# AN1-type zinc finger protein 6 (Zfand6) in Mus musculus

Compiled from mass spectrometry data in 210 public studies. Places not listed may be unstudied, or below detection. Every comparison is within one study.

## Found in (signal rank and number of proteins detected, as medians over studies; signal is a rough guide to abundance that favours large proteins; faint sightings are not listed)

mini-oocytes  #920 of 6000 (1 study)
blood myeloid cells  #1100 of 6000 (1 study)
full-grown oocytes  #950 of 4200 (1 study)
E0771 cells  #1300 of 6000 (1 study)
renal proximal tubule cells  #840 of 2000 (1 study)
mast cells  #1700 of 6600 (1 study)
T cells  #1800 of 7400 (1 study)
pancreatic cancer cells  #1800 of 7100 (1 study)
activated splenocytes  #1700 of 5000 (1 study)
pancreatic epithelial cells  #1800 of 5400 (1 study)
oocytes  #1800 of 4700 (2 studies, 1200 to 2400)
spinal cord stem cell cultures  #2300 of 7700 (1 study)
skin  #2000 of 5500 (2 studies, 1500 to 2600)
femur  #2200 of 6200 (1 study)
intestine  #2500 of 7800 (2 studies, 1800 to 3300)
AML12 cells  #2300 of 5800 (2 studies, 2000 to 2600)
peritoneal macrophages  #2600 of 6800 (1 study)
embryo  #2300 of 5400 (2 studies, 1900 to 2700)
hepatoma cells  #3100 of 8600 (1 study)
tenocytes  #2700 of 6200 (1 study)
IMG microglial cells  #3000 of 7700 (2 studies, 2800 to 3200)
MEF cells  #2500 of 5100 (1 study)
neuroblastoma tumor  #3200 of 8200 (2 studies, 1900 to 4400)
saliva  #1800 of 2700 (1 study)
pelvis  #2800 of 6100 (1 study)
pancreatic cancer organoids  #2500 of 5100 (1 study)
morula  #2400 of 4300 (2 studies, 2100 to 2600)
BV-2 cells  #3300 of 8100 (1 study)
podocytes  #3100 of 7400 (1 study)
MII oocytes  #2700 of 5200 (2 studies, 2200 to 3200)
KPK cells  #2200 of 3700 (1 study)
CD4+ T cells  #3100 of 7100 (5 studies, 2400 to 4000)
late 1-cell embryo  #2700 of 5200 (2 studies, 2400 to 3000)
posterior presomitic mesoderm  #3200 of 7400 (1 study)
cytotoxic T cells  #3100 of 6600 (5 studies, 2900 to 3700)
small cell lung cancer cells  #2900 of 5700 (1 study)
somites  #3300 of 7500 (1 study)
lens  #2200 of 3200 (1 study)
brown adipose tissue  #3000 of 6000 (4 studies, 2500 to 4600)
bone marrow inflammatory monocytes  #3100 of 6700 (1 study)
late 2-cell embryo  #2800 of 5200 (2 studies, 2300 to 3300)
CD8+ T cells  #3200 of 6900 (8 studies, middle half 3000 to 3800)
dorsal root ganglion  #3400 of 7900 (3 studies, 3200 to 3600)
muscle-tendon junction  #2300 of 3400 (1 study)
forearm bone  #3100 of 6400 (1 study)
testis  #3600 of 8400 (3 studies, 3500 to 4600)
skeletal muscle  #2800 of 5100 (4 studies, 1800 to 4700)
neocortex  #2900 of 5100 (1 study)
preMegE bone marrow progenitors  #2600 of 4200 (1 study)
muscle stem cells  #3000 of 5900 (2 studies, 2900 to 3200)
heart  #2800 of 4800 (6 studies, 2200 to 3700)
cortical neurons  #3100 of 6200 (2 studies, 1800 to 4500)
head  #3000 of 5800 (1 study)
Paneth cells  #2700 of 4600 (1 study)
paw skin  #3400 of 6900 (2 studies, 2900 to 3900)
gastruloids  #3000 of 5500 (1 study)
Th2 cells  #3500 of 7200 (2 studies, 2600 to 4300)
anterior presomitic mesoderm  #3600 of 7500 (1 study)
Hepa 1-6 cells  #3200 of 6100 (2 studies, 2000 to 4500)
retina  #3500 of 6900 (2 studies, 2700 to 4200)
Paneth cells (Mus musculus with Salmonella enterica)  #2800 of 4600 (1 study)
Th17 cells  #3300 of 6000 (1 study)
MH22a cells  #3400 of 6300 (1 study)
colon (Mus musculus with Citrobacter rodentium)  #2900 of 4700 (1 study)
colon epithelial cells  #3200 of 5800 (2 studies, 3200 to 3300)
primary hepatocytes  #3000 of 4900 (2 studies, 2700 to 3300)
cardiac outflow tract  #3400 of 6200 (1 study)
lung  #3500 of 6300 (5 studies, 1600 to 5500)
spinal cord neural stem cells  #3200 of 5400 (1 study)
splenic red pulp macrophages  #3500 of 6400 (1 study)
cerebral cortex  #3600 of 7000 (2 studies, 3400 to 3900)
peritoneal mast cells  #3000 of 4700 (1 study)
primary myoblasts  #3400 of 6000 (1 study)
spleen  #4000 of 8100 (7 studies, 2600 to 5000)
microglia  #4000 of 8300 (2 studies, 3500 to 4600)
preCFU-E bone marrow progenitors  #2900 of 4400 (1 study)
diaphragm  #3500 of 6100 (1 study)
retinal progenitor cells  #3100 of 4700 (1 study)
embryonic stem cells  #3400 of 5700 (10 studies, middle half 3100 to 3700)
peritoneal exudate cells  #3100 of 4700 (1 study)
liver  #3500 of 5900 (37 studies, middle half 2600 to 3800)
embryonic fibroblasts  #3800 of 6900 (7 studies, 2200 to 5100)
bone marrow-derived macrophages  #3700 of 6300 (5 studies, 3400 to 5200)
subcutaneous white adipose tissue  #3800 of 6900 (2 studies, 3300 to 4400)
neural stem cells  #3600 of 6000 (2 studies, 2200 to 5000)
cerebellum  #3800 of 6900 (3 studies, 3800 to 4400)
pancreas  #4000 of 7400 (2 studies, 3800 to 4200)
gonadal white adipocytes  #4100 of 7600 (1 study)
MutuDC cells  #3800 of 6400 (1 study)
ML-1 cells  #4000 of 7100 (1 study)
visceral adipose tissue  #3700 of 6300 (2 studies, 1600 to 5900)
cultured microglia  #4000 of 7000 (1 study)
kidney glomerulus  #4400 of 8800 (1 study)
glomeruli  #4700 of 9700 (1 study)
hippocampus  #3900 of 6700 (4 studies, 3700 to 4500)
lung adenocarcinoma cells  #3500 of 5500 (1 study)
embryo head  #4200 of 7400 (1 study)
round spermatids  #3500 of 5200 (1 study)
NIH-3T3 cells  #4000 of 6800 (1 study)
B16 cells  #3700 of 5600 (1 study)
lymph node T cells  #4100 of 7000 (1 study)
thymus  #4500 of 7900 (2 studies, 4000 to 5000)
RAW264.7 cells  #3900 of 5700 (2 studies, 3600 to 4200)
colon  #4800 of 8800 (3 studies, 4300 to 5600)
prefrontal cortex  #4100 of 6400 (1 study)
ovary  #4600 of 7900 (1 study)
pancreatic islets  #4000 of 5700 (2 studies, 3900 to 4100)
kidney  #4700 of 7900 (5 studies, 2800 to 6900)
intestinal epithelial cells  #4500 of 7300 (1 study)
immortalized bone marrow-derived macrophages  #4200 of 6300 (1 study)
blood progenitor cells  #4800 of 8300 (1 study)
brain  #4600 of 7600 (6 studies, 4500 to 6600)
γδT17 cells  #4200 of 6100 (1 study)
N9 microglia  #4300 of 6300 (1 study)
B cells  #4500 of 6800 (2 studies, 4000 to 5000)
cortex  #4500 of 6700 (1 study)
hematopoietic progenitor cells  #4500 of 6600 (1 study)
fibroblasts  #5200 of 7900 (1 study)
thoracic aorta  #5200 of 7900 (1 study)
spinal cord macrophages  #5400 of 8400 (1 study)

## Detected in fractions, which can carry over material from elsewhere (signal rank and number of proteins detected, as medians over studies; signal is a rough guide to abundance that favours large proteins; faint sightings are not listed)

pluripotent stem cells, chromatin  #1300 of 5600 (1 study)

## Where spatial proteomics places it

cytoplasm  liver

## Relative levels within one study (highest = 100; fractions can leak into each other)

dorsal root ganglion 100, paw skin 88, dorsal spinal cord 44, sciatic nerve 42
fractions of neural stem cells: cytosol 100, whole 36, nucleus 17

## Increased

TLR9 ligand added vs none, in wild-type B cells stimulated with anti-IgM and anti-CD40, in splenic CD23+ B cells from mice, purified and stimulated in vitro: 1.4× (n=4)
TLR9 ligand added vs none, in Rock1 knockout B cells stimulated with anti-IgM and anti-CD40, in splenic CD23+ B cells from mice, purified and stimulated in vitro: 1.7× (n=4)
anti-CD40 + IL-4 (40 h) vs naive, in B cells purified from lymph nodes of adult C57BL/6 mice: 1.9× (n=3)
anti-IgM (40 h) vs naive, in B cells purified from lymph nodes of adult C57BL/6 mice: 1.5× (n=3)
anti-IgM + anti-CD40 (40 h) vs naive, in B cells purified from lymph nodes of adult C57BL/6 mice: 1.7× (n=3)
anti-IgM + anti-CD40 + IL-4 (40 h) vs naive, in B cells purified from lymph nodes of adult C57BL/6 mice: 1.6× (n=3)
anti-IgM + IL-4 (40 h) vs naive, in B cells purified from lymph nodes of adult C57BL/6 mice: 1.7× (n=3)
96 h vs 0 h, in mouse embryonic stem cell-derived gastruloids: 1.6× (n=3)
medium from Atg7 knockout adipocytes vs medium from wild type adipocytes, both on high-fat diet, in medium conditioned for 24 h by gonadal white adipose tissue adipocytes from high-fat-diet-fed mice: 1.6× (n=4)
postnatal day 5 vs day 2, in oocytes isolated from mouse ovaries: 6.7× (n=6)
Psmb7 knockout vs ROSA control knockout, untreated, in RAW264.7-Dox-Cas9 mouse macrophage cells with Cas9 induced by doxycycline: 2.1× (n=3)
Psmb7 knockout vs ROSA control knockout, both stimulated with LPS, in RAW264.7-Dox-Cas9 mouse macrophage cells with Cas9 induced by doxycycline: 2× (n=3)

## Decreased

4 weeks vs 1 week of age, in brain of C57BL/6J mice: 1.8× (n=9)
CD3/CD28 activation for 24 h vs non-stimulated, empty vector, in primary CD4+ T cells from mice transduced with an empty vector: 1.9× (n=4)
CD3/CD28 activation for 48 h vs non-stimulated, empty vector, in primary CD4+ T cells from mice transduced with an empty vector: 1.8× (n=4)
oxaliplatin (50 uM, 48 h) vs vehicle, in cultured dorsal root ganglion explants of adult wild-type mice: 1.8× (n=4)
oxaliplatin (25 uM, 48 h) vs vehicle, in cultured dorsal root ganglion explants of adult wild-type mice: 1.7× (n=4)
CYLD-deficient vs wild-type, day 3 of reprogramming, in mouse embryonic fibroblasts and early iPSC colonies during reprogramming with Yamanaka factors: 2.9× (n=3)
CYLD-deficient vs wild-type, day 4 of reprogramming, in mouse embryonic fibroblasts and early iPSC colonies during reprogramming with Yamanaka factors: 2.9× (n=3)
200 nM halofuginone (5 h) vs untreated, in eIF2α A/A cells, in mouse embryonic fibroblasts with non-phosphorylatable eIF2α (S51A, A/A): 1.5× (n=2)
Elp3 knockout vs control, both with 50 nM rapamycin, in mouse EPP2 pancreatic cancer cells with doxycycline-induced Cas9: 1.6× (n=5)
4 weeks vs 1 week of age, in kidney of C57BL/6J mice: 1.7× (n=10)
Slc33a1 knockout with empty vector vs Slc33a1 cDNA add-back, in Slc33a1 knockout KPK mouse lung cancer cells: 1.5× (n=3)
C26 tumour-bearing cachexia vs PBS control, both vehicle-treated, in liver of adult male CD2F1 mice: 1.5× (n=4)
low arginine vs normal arginine medium, both with DMSO, in mouse MBEC4 brain microvascular endothelial cells: 1.7× (n=3)
low arginine vs normal arginine medium, both with GCN2iB, in mouse MBEC4 brain microvascular endothelial cells: 1.7× (n=3)
osmotic stress (sucrose 450 mosm/L, 24 h) vs control medium, both mock transfected, in mouse embryonic fibroblast (MEF) cells: 2.2× (n=5)
osmotic stress (sucrose 450 mosm/L, 24 h) vs control medium, both Bpgm knockdown, in mouse embryonic fibroblast (MEF) cells: 2.4× (n=5)
postnatal day 15 vs day 10, in oocytes isolated from mouse ovaries: 2.2× (n=6)
postnatal day 21 vs day 15, in oocytes isolated from mouse ovaries: 1.9× (n=6)
24 h 2D culture of primary hepatocytes vs whole liver, in primary hepatocytes isolated from liver of adult male C57BL/6NTac mice and 2D-cultured vs liver of adult male C57BL/6NTac mice: 4.7× (n=8)
14-week-old vs 4-week-old females, in sciatic nerve of C57BL/6J mice: 1.5× (n=3)
CAG-TFAM overexpression vs control, in skeletal muscle of C57BL/6N mice: 2× (n=4)
zygotene vs leptotene spermatocytes, in sorted male germ cells from mouse testis: 2.3× (n=3)

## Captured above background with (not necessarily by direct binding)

Advillin-Cre TurboID vs Cre-negative control, both given biotin water, in streptavidin pull-downs from L3-L5 dorsal root ganglia of adult mice fed biotin water: quantified only in TurboID neurons (n=8)

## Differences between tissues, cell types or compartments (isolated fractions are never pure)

dorsal spinal cord vs dorsal root ganglia, in Mus musculus: 2.2× lower (n=6)
nucleus vs cytosol, in mouse neural stem cells: 5.6× lower (n=4)

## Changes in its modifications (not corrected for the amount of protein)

S115 phosphorylation (Q9DCH6): dexamethasone vs untreated, both insulin-stimulated, in mouse 3T3-L1 adipocytes differentiated in culture: 1.5× higher (n=4)
S115 phosphorylation (Q9DCH6): antimycin A vs untreated, both insulin-stimulated, in mouse 3T3-L1 adipocytes differentiated in culture: 1.7× higher (n=4)
S115 phosphorylation (Q9DCH6): Ybx1 shRNA knockdown vs non-targeting shRNA, in mouse Ba/F3 pro-B cells expressing JAK2 V617F: quantified only in Ybx1 knockdown (n=4)
S115 phosphorylation (Q9DCH6): etoposide (0.5 µM, 4 h) vs untreated, in mouse embryonic stem cells grown in SILAC medium: 2× higher (n=2)
Y190 phosphotyrosine (Q9DCH6): Fgfr2 lacking exon 18 vs full-length Fgfr2, in mouse NMuMG mammary epithelial cells stably expressing the indicated construct: 2.4× lower (n=3)